## Trihydroxycholestanoic acid

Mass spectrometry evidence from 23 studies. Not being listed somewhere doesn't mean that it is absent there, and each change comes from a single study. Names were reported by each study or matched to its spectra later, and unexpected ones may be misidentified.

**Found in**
feces (Homo sapiens)	6 studies
feces (Acinonyx jubatus)	3 studies
stool (Homo sapiens)	3 studies
feces (Rattus norvegicus)	3 studies
feces (Ceratotherium simum simum)	2 studies
feces (Mus musculus)	2 studies
stool (Homo sapiens with Rattus norvegicus)	1 study
feces (microbial community with Mus musculus)	1 study
feces (microbial community with Felis margarita)	1 study
feces (microbial community with Hyaena hyaena)	1 study
feces (microbial community with Panthera leo)	1 study
feces (microbial community with Panthera pardus)	1 study
feces (microbial community with Panthera tigris)	1 study
small intestine lumen (microbial community with Homo sapiens)	1 study
stool (microbial community with Homo sapiens)	1 study